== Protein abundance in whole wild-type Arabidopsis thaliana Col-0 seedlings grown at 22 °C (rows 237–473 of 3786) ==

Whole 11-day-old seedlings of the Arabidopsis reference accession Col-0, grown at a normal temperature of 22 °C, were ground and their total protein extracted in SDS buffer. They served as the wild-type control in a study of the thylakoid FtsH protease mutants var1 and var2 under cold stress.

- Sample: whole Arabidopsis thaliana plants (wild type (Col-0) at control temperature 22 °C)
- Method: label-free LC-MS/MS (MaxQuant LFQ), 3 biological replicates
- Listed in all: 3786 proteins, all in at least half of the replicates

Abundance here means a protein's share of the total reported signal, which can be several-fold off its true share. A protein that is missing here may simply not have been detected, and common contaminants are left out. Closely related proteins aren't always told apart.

237. RPS7C – Small ribosomal subunit protein eS7x  0.084%
238. RPL3A – Large ribosomal subunit protein uL3c  0.084%
239. ADK1 – Adenosine kinase 1  0.084%
240. At3g16530 – Lectin-like protein At3g16530  0.083%
241. PTAC16 – Protein PLASTID TRANSCRIPTIONALLY ACTIVE 16, chloroplastic  0.083%
242. PDX11 – Pyridoxal 5'-phosphate synthase subunit PDX1.1  0.083%
243. CPX1 – Coproporphyrinogen-III oxidase 1, chloroplastic  0.083%
244. AOR – NADPH-dependent alkenal/one oxidoreductase, chloroplastic  0.082%
245. HSP90-5 – Heat shock protein 90-5, chloroplastic  0.082%
246. CYSC1 – Bifunctional L-3-cyanoalanine synthase/cysteine synthase C1, mitochondrial  0.081%
247. rps5 – Small ribosomal subunit protein uS5c  0.081%
248. RPL37A/RPL37C/RPL37B – Large ribosomal subunit protein eL37z  0.081%
249. VHA-B1/VHA-B3 – V-type proton ATPase subunit B1  0.081%
250. RPS8A – Small ribosomal subunit protein eS8z  0.08%
251. GLO2 – Glycolate oxidase 2  0.08%
252. psbE – Cytochrome b559 subunit alpha  0.08%
253. rpl20 – Large ribosomal subunit protein bL20c  0.079%
254. RPS15A/RPS15E/RPS15C – Small ribosomal subunit protein uS19u  0.079%
255. PER34 – Peroxidase 34  0.078%
256. FTSH2 – ATP-dependent zinc metalloprotease FTSH 2, chloroplastic  0.078%
257. RPS13A – Small ribosomal subunit protein uS15z  0.078%
258. PRXQ – Peroxiredoxin Q, chloroplastic  0.078%
259. petB – Cytochrome b6  0.078%
260. RPL13 – Large ribosomal subunit protein uL13c  0.076%
261. PETs – Polyprotein of EF-Ts, chloroplastic  0.076%
262. PPC2 – Phosphoenolpyruvate carboxylase 2  0.076%
263. MRH10.13 – HAD superfamily, subfamily IIIB acid phosphatase  0.076%
264. PME3 – Pectinesterase/pectinesterase inhibitor 3  0.076%
265. GSTU20 – Glutathione S-transferase U20  0.076%
266. LFNR1 – Ferredoxin--NADP reductase, leaf isozyme 1, chloroplastic  0.075%
267. PSBO2 – Oxygen-evolving enhancer protein 1-2, chloroplastic  0.075%
268. PMDH2 – Malate dehydrogenase 2, peroxisomal  0.075%
269. OASB – Cysteine synthase, chloroplastic/chromoplastic  0.075%
270. TUBA3/TUBA5 – Tubulin alpha-3 chain  0.074%
271. GLP1 – Germin-like protein subfamily 3 member 1  0.074%
272. RPS17 – Small ribosomal subunit protein uS17c  0.074%
273. APS1 – ATP sulfurylase 1, chloroplastic  0.073%
274. RPS27D – Small ribosomal subunit protein eS27w  0.073%
275. At1g32220 – Uncharacterized protein At1g32220, chloroplastic  0.072%
276. TGG2 – Myrosinase 2  0.072%
277. VHA-E1 – V-type proton ATPase subunit E1  0.072%
278. ARF2-A/ARF1/ARF2-B – ADP-ribosylation factor 2-A  0.072%
279. ASP5 – Aspartate aminotransferase, chloroplastic  0.071%
280. SSU1 – 3-isopropylmalate dehydratase small subunit 1  0.071%
281. T12E18_90 – AT3g54400/T12E18_90  0.071%
282. CPN10 – 10 kDa chaperonin, mitochondrial  0.071%
283. BSD2 – Protein BUNDLE SHEATH DEFECTIVE 2, chloroplastic  0.07%
284. CHLI1 – Magnesium-chelatase subunit ChlI-1, chloroplastic  0.07%
285. RPS12C – Small ribosomal subunit protein eS12y  0.07%
286. RPS30A – Small ribosomal subunit protein eS30z/eS30y/eS30x  0.069%
287. RPL9 – Large ribosomal subunit protein bL9c  0.069%
288. FBA5 – Fructose-bisphosphate aldolase 5, cytosolic  0.069%
289. RPS13 – Small ribosomal subunit protein uS13c  0.068%
290. GRF6 – 14-3-3-like protein G-BOX factor 14 lambda  0.068%
291. VDAC3 – Mitochondrial outer membrane protein porin 3  0.068%
292. At2g21530 – At2g21530  0.068%
293. HEMB1 – Delta-aminolevulinic acid dehydratase 1, chloroplastic  0.068%
294. EIF4A1 – Eukaryotic initiation factor 4A-1  0.067%
295. DHAR1 – Glutathione S-transferase DHAR1, mitochondrial  0.067%
296. CAM4/CAM1 – Calmodulin-4  0.067%
297. At1g24360 – 3-oxoacyl-[acyl-carrier-protein] reductase, chloroplastic  0.066%
298. STR4 – Rhodanese-like domain-containing protein 4, chloroplastic  0.066%
299. PLAT2 – PLAT domain-containing protein 2  0.066%
300. At1g54780 – UPF0603 protein At1g54780, chloroplastic  0.066%
301. RPL24B – Large ribosomal subunit protein eL24y  0.066%
302. RPL15 – Large ribosomal subunit protein uL15c  0.065%
303. MOD1 – Enoyl-[acyl-carrier-protein] reductase [NADH], chloroplastic  0.065%
304. RPL19A – Large ribosomal subunit protein eL19x  0.065%
305. MTHFR1 – Methylenetetrahydrofolate reductase (NADH) 1  0.065%
306. RPL1 – Large ribosomal subunit protein uL1c  0.065%
307. RPL27 – Large ribosomal subunit protein bL27c  0.065%
308. rps7-A – Small ribosomal subunit protein uS7cz/uS7cy  0.064%
309. At5g66530 – glucose-6-phosphate 1-epimerase  0.064%
310. CRA1 – 12S seed storage protein CRA1  0.064%
311. RPL37AC – Large ribosomal subunit protein eL43y  0.064%
312. PIP1-2 – Aquaporin PIP1-2  0.064%
313. RPL36C – Large ribosomal subunit protein eL36x  0.064%
314. BIP2 – Heat shock 70 kDa protein BIP2  0.064%
315. HEL – Hevein-like preproprotein  0.063%
316. CCH – Copper transport protein CCH  0.063%
317. NIT1 – Nitrilase 1  0.063%
318. RPL6 – Large ribosomal subunit protein uL6c  0.063%
319. MPA1 – Puromycin-sensitive aminopeptidase  0.063%
320. RPL6C/RPL6B – Large ribosomal subunit protein eL6x  0.062%
321. RPS1 – Small ribosomal subunit protein bS1c  0.061%
322. HEMC – Porphobilinogen deaminase, chloroplastic  0.061%
323. KIN10 – SNF1-related protein kinase catalytic subunit alpha KIN10  0.061%
324. GSH1 – Glutamate--cysteine ligase, chloroplastic  0.061%
325. GDH2 – Glutamate dehydrogenase 2  0.061%
326. GLDP2 – Glycine dehydrogenase (decarboxylating) 2, mitochondrial  0.061%
327. At1g78830 – EP1-like glycoprotein 2  0.061%
328. At2g44050 – 6,7-dimethyl-8-ribityllumazine synthase, chloroplastic  0.06%
329. METK3 – S-adenosylmethionine synthase 3  0.06%
330. GSTF10 – Glutathione S-transferase F10  0.06%
331. SCPL35 – Serine carboxypeptidase-like 35  0.06%
332. At1g09640 – Probable elongation factor 1-gamma 1  0.06%
333. At4g02530 – Thylakoid lumenal 16.5 kDa protein, chloroplastic  0.06%
334. RPS6A – Small ribosomal subunit protein eS6z  0.059%
335. At2g37660 – Uncharacterized protein At2g37660, chloroplastic  0.059%
336. PRXIIB – Peroxiredoxin-2B  0.059%
337. ATHA2-1 – F17A17.37 protein  0.058%
338. TL29 – Thylakoid lumenal 29 kDa protein, chloroplastic  0.058%
339. RPS9 – Small ribosomal subunit protein uS9c  0.058%
340. RPE – Ribulose-5-phosphate-3-epimerase, chloroplastic  0.058%
341. At1g30230 – Elongation factor 1-delta 1  0.057%
342. LEA26 – At2g44060  0.057%
343. RBCS-1B – Ribulose bisphosphate carboxylase small subunit 1B, chloroplastic  0.057%, found in 2 of 3
344. RPL28A – Large ribosomal subunit protein eL28z  0.057%
345. RPS10A – Small ribosomal subunit protein eS10z  0.057%
346. CYP19-1 – Peptidyl-prolyl cis-trans isomerase CYP19-1  0.057%
347. At4g18465 – Probable pre-mRNA-splicing factor ATP-dependent RNA helicase DEAH9  0.057%
348. IIL1 – 3-isopropylmalate dehydratase large subunit, chloroplastic  0.056%
349. LPD1 – Dihydrolipoyl dehydrogenase 1, mitochondrial  0.056%
350. PSRP2 – Small ribosomal subunit protein cS22  0.056%
351. MDAR5 – Monodehydroascorbate reductase, chloroplastic/mitochondrial  0.056%
352. At1g78850 – EP1-like glycoprotein 3  0.056%
353. PATL2 – Patellin-2  0.056%
354. TS1 – Threonine synthase 1, chloroplastic  0.056%
355. NAI2 – TSA1-like protein  0.056%
356. rpl14 – Large ribosomal subunit protein uL14c  0.055%
357. ADG2 – Glucose-1-phosphate adenylyltransferase large subunit 1, chloroplastic  0.055%
358. BGLU18 – Beta-D-glucopyranosyl abscisate beta-glucosidase  0.055%
359. AXS2 – UDP-D-apiose/UDP-D-xylose synthase 2  0.055%
360. FER1 – Ferritin-1, chloroplastic  0.055%
361. MPH1 – Protein MAINTENANCE OF PSII UNDER HIGH LIGHT 1  0.054%
362. RABA2A – Ras-related protein RABA2a  0.054%
363. rpl22 – Large ribosomal subunit protein uL22c  0.054%
364. PPA1/PPA5 – Soluble inorganic pyrophosphatase 1  0.054%
365. FTSH5 – ATP-dependent zinc metalloprotease FTSH 5, chloroplastic  0.054%
366. CAC2 – Biotin carboxylase, chloroplastic  0.054%
367. RPP2B – Large ribosomal subunit protein P2y  0.054%
368. GLYK – D-glycerate 3-kinase, chloroplastic  0.054%
369. CBBY – CBBY-like protein  0.054%
370. UGT75B1 – UDP-glycosyltransferase 75B1  0.053%
371. CLPR1 – ATP-dependent Clp protease proteolytic subunit-related protein 1, chloroplastic  0.053%
372. At3g17020 – AT3g17020/K14A17_14  0.052%
373. SIR – Assimilatory sulfite reductase (ferredoxin), chloroplastic  0.052%
374. At1g23190 – Probable phosphoglucomutase, cytoplasmic 1  0.052%
375. SQD1 – UDP-sulfoquinovose synthase, chloroplastic  0.052%
376. RPL13AA – Large ribosomal subunit protein uL13z  0.052%
377. JAL34 – Jacalin-related lectin 34  0.052%
378. RPL22B – Large ribosomal subunit protein eL22z  0.052%
379. PGLP1A/PGLP1B – Phosphoglycolate phosphatase 1A, chloroplastic  0.052%
380. AHA2 – ATPase 2, plasma membrane-type  0.052%
381. RPL11 – Large ribosomal subunit protein uL11c  0.051%
382. RRF – Ribosome-recycling factor, chloroplastic  0.051%
383. FBA3 – Fructose-bisphosphate aldolase 3, chloroplastic  0.051%
384. PGDH1 – D-3-phosphoglycerate dehydrogenase 1, chloroplastic  0.051%
385. MLP43 – MLP-like protein 43  0.05%
386. RFNR1 – Ferredoxin--NADP reductase, root isozyme 1, chloroplastic  0.05%
387. ESM1 – GDSL esterase/lipase ESM1  0.05%
388. rps15 – Small ribosomal subunit protein uS15c  0.05%
389. PGD3 – 6-phosphogluconate dehydrogenase, decarboxylating 3, chloroplastic  0.05%
390. ACO3 – Aconitate hydratase 3, mitochondrial  0.05%
391. TL17 – Thylakoid lumenal 17.4 kDa protein, chloroplastic  0.05%
392. RPL17A – Large ribosomal subunit protein uL22z  0.05%
393. At2g31390 – Probable fructokinase-1  0.05%
394. RPS26B – Small ribosomal subunit protein eS26z  0.049%
395. RPL22C – Large ribosomal subunit protein eL22y  0.049%
396. GSTL3 – Glutathione S-transferase L3  0.049%
397. UGP2 – UTP--glucose-1-phosphate uridylyltransferase 2  0.049%
398. RIDA – Reactive Intermediate Deaminase A, chloroplastic  0.049%
399. RPS2C – Small ribosomal subunit protein uS5x  0.049%
400. rps2 – Small ribosomal subunit protein uS2c  0.049%
401. At5g47190 – Large ribosomal subunit protein bL19cy  0.049%
402. RPL21 – Large ribosomal subunit protein bL21c  0.049%
403. At5g55070 – Dihydrolipoyllysine-residue succinyltransferase component of 2-oxoglutarate dehydrogenase complex 1, mitochondrial  0.049%
404. ENH1 – Rubredoxin family protein  0.049%
405. SBP2 – Selenium-binding protein 2  0.049%
406. UXS3 – UDP-glucuronic acid decarboxylase 3  0.048%
407. PAB8 – Polyadenylate-binding protein 8  0.048%
408. OEP161 – Outer envelope pore protein 16-1, chloroplastic  0.048%
409. AHA1 – ATPase 1, plasma membrane-type  0.048%
410. RPL6A – Large ribosomal subunit protein eL6z  0.048%
411. OPR1 – 12-oxophytodienoate reductase 1  0.048%
412. atpI – ATP synthase subunit a, chloroplastic  0.048%
413. NIR1 – Ferredoxin--nitrite reductase, chloroplastic  0.048%
414. ACLA-3 – ATP-citrate synthase alpha chain protein 3  0.048%
415. RD21A – Cysteine proteinase RD21A  0.047%
416. RPP0B – Large ribosomal subunit protein uL10y  0.047%
417. At5g58330 – Malate dehydrogenase [NADP], chloroplastic  0.047%
418. RPI3 – Probable ribose-5-phosphate isomerase 3, chloroplastic  0.047%
419. RPS15AA – Small ribosomal subunit protein uS8z/uS8w  0.047%
420. IRP5 – Alba DNA/RNA-binding protein  0.047%
421. GGP1 – Gamma-glutamyl peptidase 1  0.047%
422. CDSP32 – Thioredoxin-like protein CDSP32, chloroplastic  0.047%
423. HCF244 – Protein HIGH CHLOROPHYLL FLUORESCENCE PHENOTYPE 244, chloroplastic  0.047%
424. RPL27C – Large ribosomal subunit protein eL27x  0.047%
425. APXS – L-ascorbate peroxidase S, chloroplastic/mitochondrial  0.047%
426. RHM2 – Trifunctional UDP-glucose 4,6-dehydratase/UDP-4-keto-6-deoxy-D-glucose 3,5-epimerase/UDP-4-keto-L-rhamnose-reductase RHM2  0.047%
427. PPL1 – PsbP-like protein 1, chloroplastic  0.047%
428. LAP1 – Leucine aminopeptidase 1  0.046%
429. RPT6A – 26S proteasome regulatory subunit 8 homolog A  0.046%
430. rpl16 – Large ribosomal subunit protein uL16c  0.046%
431. FKBP16-3 – Peptidyl-prolyl cis-trans isomerase FKBP16-3, chloroplastic  0.046%
432. PDF2.3 – Defensin-like protein 1  0.046%
433. At3g15360 – Thioredoxin M4, chloroplastic  0.046%
434. HSP70-14 – Heat shock 70 kDa protein 14  0.046%
435. ATPD – ATP synthase subunit delta, chloroplastic  0.046%
436. FBA6 – Fructose-bisphosphate aldolase 6, cytosolic  0.046%
437. GSTF7 – Glutathione S-transferase F7  0.046%
438. MDAR1 – Monodehydroascorbate reductase 1, peroxisomal  0.046%
439. HEME2 – Uroporphyrinogen decarboxylase 2, chloroplastic  0.046%
440. PMDH1 – Malate dehydrogenase 1, peroxisomal  0.046%
441. THF1 – Protein THYLAKOID FORMATION 1, chloroplastic  0.046%
442. ACLB-1 – ATP-citrate synthase beta chain protein 1  0.046%
443. CARB – Carbamoyl phosphate synthase arginine-specific large chain, chloroplastic  0.046%
444. GSTU5/GSTU3 – Glutathione S-transferase U5  0.046%
445. RPL18 – Large ribosomal subunit protein uL18c  0.045%
446. At5g26280 – AT5g26280/T19G15_130  0.045%
447. PSB33 – Rieske (2Fe-2S) domain-containing protein  0.045%
448. GLX1 – Lactoylglutathione lyase GLX1  0.045%
449. GPX1 – Phospholipid hydroperoxide glutathione peroxidase 1, chloroplastic  0.045%
450. MPPbeta – Probable mitochondrial-processing peptidase subunit beta, mitochondrial  0.045%
451. APE1 – Acclimation of photosynthesis to environment  0.045%
452. YchF1 – Obg-like ATPase 1  0.045%
453. PAB2 – Polyadenylate-binding protein 2  0.045%
454. At3g55410 – 2-oxoglutarate dehydrogenase, mitochondrial  0.045%
455. XTH4 – Xyloglucan endotransglucosylase/hydrolase protein 4  0.045%
456. POP2 – Gamma-aminobutyrate transaminase POP2, mitochondrial  0.045%
457. NADP-ME2/NADP-ME3 – NADP-dependent malic enzyme 2  0.045%
458. RPS26C – Small ribosomal subunit protein eS26x  0.044%, found in 2 of 3
459. HCF136 – Photosystem II stability/assembly factor HCF136, chloroplastic  0.044%
460. rps4 – Small ribosomal subunit protein uS4c  0.044%
461. ASP2 – Aspartate aminotransferase, cytoplasmic isozyme 1  0.044%
462. GASA1 – Gibberellin-regulated protein 1  0.044%
463. At5g18400 – Anamorsin homolog  0.044%
464. RPS7A – Small ribosomal subunit protein eS7z  0.044%
465. FDH1 – Formate dehydrogenase, chloroplastic/mitochondrial  0.044%
466. PLDALPHA1 – Phospholipase D alpha 1  0.044%
467. rps11 – Small ribosomal subunit protein uS11c  0.044%
468. OMT1 – Flavone 3'-O-methyltransferase 1  0.044%
469. MSRB2 – Peptide methionine sulfoxide reductase B2, chloroplastic  0.044%
470. At1g21500 – F24J8.11 protein  0.044%
471. RGP2 – UDP-arabinopyranose mutase 2  0.043%
472. RPL10 – Large ribosomal subunit protein uL10c  0.043%
473. VIPP1 – Membrane-associated protein VIPP1, chloroplastic  0.043%